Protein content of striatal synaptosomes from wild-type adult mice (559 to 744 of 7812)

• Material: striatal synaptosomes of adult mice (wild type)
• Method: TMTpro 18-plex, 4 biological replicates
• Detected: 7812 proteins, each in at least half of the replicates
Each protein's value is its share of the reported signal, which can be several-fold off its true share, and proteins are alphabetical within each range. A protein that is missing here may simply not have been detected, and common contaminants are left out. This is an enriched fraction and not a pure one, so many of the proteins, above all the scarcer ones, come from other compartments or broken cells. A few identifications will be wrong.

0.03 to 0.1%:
• 4930544G11Rik – RIKEN cDNA 4930544G11 gene
• Acadl – Long-chain specific acyl-CoA dehydrogenase, mitochondrial  usual location: mitochondrion
• Acsl1 – Long-chain-fatty-acid--CoA ligase 1  usual location: mitochondrion and peroxisome
• Acsl6 – Long-chain-fatty-acid--CoA ligase 6  usual location: mitochondrion and peroxisome
• Adam22 – Disintegrin and metalloproteinase domain-containing protein 22  usual location: cell membrane and cell projection
• Add2 – Beta-adducin  usual location: cytoplasm and cytoskeleton
• Add3 – Gamma-adducin  usual location: cytoplasm and cytoskeleton
• Arl8a – ADP-ribosylation factor-like protein 8A  usual location: late endosome membrane and lysosome
• Arpc1a – Actin-related protein 2/3 complex subunit 1A  usual location: cytoplasm and cytoskeleton
• Arpc3 – Actin-related protein 2/3 complex subunit 3  usual location: cytoplasm and cytoskeleton
• Arpc4 – Actin-related protein 2/3 complex subunit 4  usual location: cytoplasm and cytoskeleton
• Atp5me – ATP synthase F(0) complex subunit e, mitochondrial  usual location: mitochondrion
• Atp6v0c – V-type proton ATPase 16 kDa proteolipid subunit c  usual location: cytoplasmic vesicle and clathrin-coated vesicle membrane
• Cct4 – T-complex protein 1 subunit delta  usual location: cytoplasm and melanosome
• Cct5 – T-complex protein 1 subunit epsilon  usual location: cytoplasm and cytoskeleton
• Cct7 – T-complex protein 1 subunit eta  usual location: cytoplasm
• Cpne2 – Copine-2  usual location: cytoplasm and nucleus
• Cpne7 – Copine-7  usual location: cytoplasm and nucleus
• Csrp1 – Cysteine and glycine-rich protein 1  usual location: nucleus
• Cyrib – CYFIP-related Rac1 interactor B  usual location: membrane and mitochondrion
• Dnajc6 – Auxilin  usual location: cytoplasmic vesicle and clathrin-coated vesicle
• Dpp6 – Dipeptidyl aminopeptidase-like protein 6
• Echs1 – Enoyl-CoA hydratase, mitochondrial  usual location: mitochondrion
• Epb41l2 – Band 4.1-like protein 2  usual location: cytoplasm and cytoskeleton
• Flot1 – Flotillin-1  usual location: cell membrane and endosome
• Gdap1 – Ganglioside-induced differentiation-associated protein 1  usual location: mitochondrion and cytoplasm
• Gm20431 – Predicted gene 20431
• Gm45837 – Phosphodiesterase
• Gm973 – Predicted gene 973
• Gstm1 – Glutathione S-transferase Mu 1  usual location: cytoplasm
• Gstm4 – Glutathione S-transferase Mu 4  usual location: cytoplasm
• Gstm7 – Glutathione S-transferase Mu 7  usual location: cytoplasm
• Hsp90b1 – Endoplasmin  usual location: endoplasmic reticulum and sarcoplasmic reticulum lumen
• Idh2 – Isocitrate dehydrogenase [NADP], mitochondrial  usual location: mitochondrion
• L1cam – Neural cell adhesion molecule L1  usual location: cell membrane and cell projection
• Ldhal6b – L-lactate dehydrogenase
• Marcks – Myristoylated alanine-rich C-kinase substrate  usual location: cell membrane and cytoplasm
• Mcu – Calcium uniporter protein, mitochondrial  usual location: mitochondrion
• Necap1 – Adaptin ear-binding coat-associated protein 1  usual location: cytoplasmic vesicle and clathrin-coated vesicle membrane
• Nipsnap2 – Protein NipSnap homolog 2  usual location: mitochondrion and cytoplasm
• Pacs1 – Phosphofurin acidic cluster sorting protein 1  usual location: Golgi
• Palm – Paralemmin-1  usual location: cell membrane and cell projection
• Pdia3 – Protein disulfide-isomerase A3  usual location: endoplasmic reticulum and melanosome
• Rap1b – Ras-related protein Rap-1b  usual location: cell membrane and cytoplasm
• Rasal1 – RasGAP-activating-like protein 1
• Rdx – Radixin
• Sfxn5 – Sideroflexin-5  usual location: mitochondrion
• Sirpa – Tyrosine-protein phosphatase non-receptor type substrate 1  usual location: membrane
• Stip1 – Stress-induced-phosphoprotein 1  usual location: cytoplasm and nucleus
• Ube2v2 – Ubiquitin-conjugating enzyme E2 variant 2
• Uqcrq – Cytochrome b-c1 complex subunit 8  usual location: mitochondrion

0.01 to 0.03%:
• Aak1 – AP2-associated protein kinase 1  usual location: cell membrane and membrane
• Acly – ATP-citrate synthase
• Acot10 – Acyl-coenzyme A thioesterase 10, mitochondrial  usual location: mitochondrion
• Actr2 – Actin-related protein 2  usual location: cytoplasm and cytoskeleton
• Aldh1a7 – Aldehyde dehydrogenase, cytosolic 1  usual location: cytoplasm
• Aldh1b1 – Aldehyde dehydrogenase X, mitochondrial  usual location: mitochondrion
• Aldh6a1 – Methylmalonate-semialdehyde/malonate-semialdehyde dehydrogenase [acylating], mitochondrial  usual location: mitochondrion
• Arpc5l – Actin-related protein 2/3 complex subunit 5-like protein  usual location: cytoplasm and cytoskeleton
• Bin2 – Bridging integrator 2  usual location: cytoplasm and cell projection
• Cab39 – Calcium-binding protein 39  usual location: cytoplasm
• Cacna2d3 – Voltage-dependent calcium channel subunit alpha-2/delta-3  usual location: membrane
• Cadm2 – Cell adhesion molecule 2  usual location: cell membrane and synapse
• Cap2 – Adenylyl cyclase-associated protein 2  usual location: cell membrane
• Capza2 – F-actin-capping protein subunit alpha-2
• Capzb – F-actin-capping protein subunit beta  usual location: cytoplasm and cytoskeleton
• Cask – Peripheral plasma membrane protein CASK  usual location: nucleus and cytoplasm
• Cct3 – T-complex protein 1 subunit gamma  usual location: cytoplasm
• Cct8 – T-complex protein 1 subunit theta  usual location: cytoplasm and cytoskeleton
• Clic4 – Chloride intracellular channel protein 4  usual location: cytoplasm and cytoskeleton
• Cntnap1 – Contactin-associated protein 1  usual location: membrane and cell junction
• Coro1c – Coronin-1C  usual location: cell membrane and cell projection
• Cox7c – Cytochrome c oxidase subunit 7C, mitochondrial  usual location: mitochondrion
• Cplx1 – Complexin-1  usual location: cytoplasm and cytosol
• Cplx2 – Complexin-2  usual location: cytoplasm and cytosol
• Ctnna2 – Catenin alpha-2  usual location: cell membrane and cytoplasm
• Cttn – Src substrate cortactin  usual location: cytoplasm and cytoskeleton
• Cyb5r3 – NADH-cytochrome b5 reductase 3  usual location: endoplasmic reticulum and mitochondrion
• Dctn1 – Dynactin subunit 1  usual location: cytoplasm and cytoskeleton
• Ddah2 – Putative hydrolase DDAH2  usual location: cytoplasm and mitochondrion
• Des – Desmin  usual location: cytoplasm and myofibril
• Dgkb – Diacylglycerol kinase beta  usual location: postsynaptic cell membrane and cell membrane
• Diras2 – GTP-binding protein Di-Ras2  usual location: cell membrane
• Dpp10 – Inactive dipeptidyl peptidase 10  usual location: cell membrane
• Dpysl5 – Dihydropyrimidinase-related protein 5  usual location: cytoplasm
• Efhd1 – EF-hand domain-containing protein D1  usual location: mitochondrion
• Efr3b – Protein EFR3 homolog B  usual location: cell membrane and cytoplasm
• Eif4a1 – Eukaryotic initiation factor 4A-I  usual location: cytoplasm and perinuclear region
• Eif4a2 – Eukaryotic initiation factor 4A-II
• Eif5a – Eukaryotic translation initiation factor 5A-1  usual location: cytoplasm and nucleus
• Eif5a2 – Eukaryotic translation initiation factor 5A-2  usual location: cytoplasm and nucleus
• Erc2 – ERC protein 2
• Etfb – Electron transfer flavoprotein subunit beta  usual location: mitochondrion
• Ezr – Ezrin  usual location: apical cell membrane and cell projection
• Fasn – Fatty acid synthase  usual location: cytoplasm and melanosome
• Fth1 – Ferritin heavy chain  usual location: cytoplasm and cytoplasmic vesicle
• Gk – Glycerol kinase  usual location: mitochondrion and nucleus
• Gng3 – Guanine nucleotide-binding protein G(I)/G(S)/G(O) subunit gamma-3  usual location: cell membrane
• Gng7 – Guanine nucleotide-binding protein G(I)/G(S)/G(O) subunit gamma-7  usual location: cell membrane
• Gpd1 – Glycerol-3-phosphate dehydrogenase [NAD(+)], cytoplasmic  usual location: cytoplasm
• Gpd1l – Glycerol-3-phosphate dehydrogenase 1-like protein  usual location: cytoplasm
• Gphn – Gephyrin  usual location: postsynaptic cell membrane and cell membrane
• Gprin3 – G protein-regulated inducer of neurite outgrowth 3
• Grm2 – Metabotropic glutamate receptor 2  usual location: cell membrane and synapse
• Grm3 – Metabotropic glutamate receptor 3  usual location: cell membrane
• Gstm2 – Glutathione S-transferase Mu 2  usual location: cytoplasm
• Hapln1 – Hyaluronan and proteoglycan link protein 1  usual location: secreted and extracellular space
• Hepacam – Hepatic and glial cell adhesion molecule  usual location: cytoplasm and cell membrane
• Hpcal1 – Hippocalcin-like protein 1  usual location: membrane
• Ina
• Iqsec1 – IQ motif and SEC7 domain-containing protein 1
• Kcna10 – Potassium voltage-gated channel subfamily A member 10  usual location: membrane
• Kcna2 – Potassium voltage-gated channel subfamily A member 2  usual location: cell membrane and membrane
• Kcna3 – Potassium voltage-gated channel subfamily A member 3  usual location: cell membrane
• Kctd12 – BTB/POZ domain-containing protein KCTD12  usual location: presynaptic cell membrane and postsynaptic cell membrane
• Kras – GTPase KRas  usual location: cell membrane and endomembrane system
• Lap3 – Cytosol aminopeptidase  usual location: cytoplasm
• Lasp1 – LIM and SH3 domain protein 1  usual location: cytoplasm and cell cortex
• Letm1
• Lrpprc – Leucine-rich PPR motif-containing protein, mitochondrial  usual location: mitochondrion and nucleus
• Map1lc3b – Microtubule-associated protein 1 light chain 3 beta  usual location: cytoplasmic vesicle and autophagosome membrane
• Map2k1 – Dual specificity mitogen-activated protein kinase kinase 1  usual location: cytoplasm and cytoskeleton
• Mapk1 – Mitogen-activated protein kinase 1  usual location: cytoplasm and cytoskeleton
• Mapk3 – Mitogen-activated protein kinase 3  usual location: cytoplasm and nucleus
• Mapre3 – Microtubule-associated protein RP/EB family member 3  usual location: cytoplasm and cytoskeleton
• Mif – Macrophage migration inhibitory factor  usual location: secreted and cytoplasm
• Mtch2 – Mitochondrial carrier homolog 2  usual location: mitochondrion
• Ncam2 – Neural cell adhesion molecule 2  usual location: cell membrane
• Ndufa2 – NADH dehydrogenase [ubiquinone] 1 alpha subcomplex subunit 2  usual location: mitochondrion
• Ndufa5 – NADH dehydrogenase [ubiquinone] 1 alpha subcomplex subunit 5  usual location: mitochondrion
• Ndufa7 – NADH dehydrogenase [ubiquinone] 1 alpha subcomplex subunit 7  usual location: mitochondrion
• Ndufb4 – NADH dehydrogenase [ubiquinone] 1 beta subcomplex subunit 4  usual location: mitochondrion
• Ndufs1
• Nipsnap1 – Protein NipSnap homolog 1  usual location: mitochondrion
• Ola1 – Obg-like ATPase 1  usual location: cytoplasm and nucleus
• Park7 – Parkinson disease protein 7 homolog  usual location: cell membrane and cytoplasm
• Pc – Pyruvate carboxylase, mitochondrial  usual location: mitochondrion
• Pcbp1 – Poly(rC)-binding protein 1  usual location: nucleus and cytoplasm
• Pcbp2 – Poly(rC)-binding protein 2  usual location: nucleus and cytoplasm
• Pcmt1 – Protein-L-isoaspartate O-methyltransferase
• Pdhx – Pyruvate dehydrogenase protein X component, mitochondrial  usual location: mitochondrion
• Pfn2 – Profilin-2  usual location: cytoplasm and cytoskeleton
• Pgrmc1 – Membrane-associated progesterone receptor component 1  usual location: microsome membrane and endoplasmic reticulum
• Phyhip – Phytanoyl-CoA hydroxylase-interacting protein
• Pi4ka – Phosphatidylinositol 4-kinase alpha  usual location: cytoplasm and cell membrane
• Pitpnb – Phosphatidylinositol transfer protein beta isoform
• Plec – Plectin  usual location: cytoplasm and cytoskeleton
• Plxna4 – Plexin-A4  usual location: cell membrane
• Ppp1r7 – Protein phosphatase 1 regulatory subunit 7  usual location: nucleus
• Ppp2ca – Serine/threonine-protein phosphatase 2A catalytic subunit alpha isoform  usual location: cytoplasm and nucleus
• Prkca – Protein kinase C alpha type  usual location: cytoplasm and cell membrane
• Prps1 – Ribose-phosphate pyrophosphokinase 1
• Purb – Transcriptional regulator protein Pur-beta  usual location: nucleus
• Q6XVF5 – PSD-95 alpha 2b
• Qdpr – Dihydropteridine reductase
• Rab11a – Ras-related protein Rab-11A  usual location: cell membrane and endosome membrane
• Rab11b – Ras-related protein Rab-11B  usual location: recycling endosome membrane and cytoplasmic vesicle
• Rap1gap – Rap1 GTPase-activating protein 1  usual location: Golgi
• Reep5 – Receptor expression-enhancing protein
• Rph3a – Rabphilin-3A  usual location: cytoplasmic vesicle and secretory vesicle
• Rps19 – Small ribosomal subunit protein eS19  usual location: cytoplasm and nucleus
• Rrbp1 – Ribosome-binding protein 1  usual location: endoplasmic reticulum
• Rufy3 – Protein RUFY3  usual location: cytoplasm and endomembrane system
• Scp2 – Sterol carrier protein 2  usual location: cytoplasm and peroxisome
• Shank3 – SH3 and multiple ankyrin repeat domains protein 3  usual location: cytoplasm and synapse
• Slc17a7 – Vesicular glutamate transporter 1  usual location: cytoplasmic vesicle and secretory vesicle
• Slc25a1 – Tricarboxylate transport protein, mitochondrial  usual location: mitochondrion
• Slc44a1 – Choline transporter-like protein 1  usual location: cell membrane and mitochondrion
• Slc6a17 – Sodium-dependent neutral amino acid transporter SLC6A17  usual location: cytoplasmic vesicle and secretory vesicle
• Sncg – Gamma-synuclein  usual location: cytoplasm and perinuclear region
• Stk32a – Serine/threonine-protein kinase 32A  usual location: cell membrane
• Stx12 – Syntaxin-12  usual location: endosome membrane and Golgi
• Sv2c – Synaptic vesicle glycoprotein 2C  usual location: cytoplasmic vesicle and secretory vesicle
• Syngap1 – Ras/Rap GTPase-activating protein SynGAP  usual location: membrane and synapse
• Tbc1d8b – TBC1 domain family member 8B  usual location: cytoplasm and cytosol
• Tmem65 – Transmembrane protein 65  usual location: cell membrane and mitochondrion
• Tmod2 – Tropomodulin-2  usual location: cytoplasm and cytoskeleton
• Tpm4 – Tropomyosin alpha-4 chain  usual location: cytoplasm and cytoskeleton
• Trap1 – Heat shock protein 75 kDa, mitochondrial  usual location: mitochondrion
• Ttn – Titin  usual location: cytoplasm and nucleus
• Ttyh1 – Protein tweety homolog 1  usual location: cell membrane
• Vapb – Vesicle-associated membrane protein-associated protein B  usual location: endoplasmic reticulum
• Vcl – Vinculin  usual location: cell membrane and cell junction
• Vim – Vimentin  usual location: cytoplasm and cytoskeleton
• Vps35 – Vacuolar protein sorting-associated protein 35  usual location: cytoplasm and membrane
• Wdr1 – WD repeat-containing protein 1  usual location: cytoplasm and cytoskeleton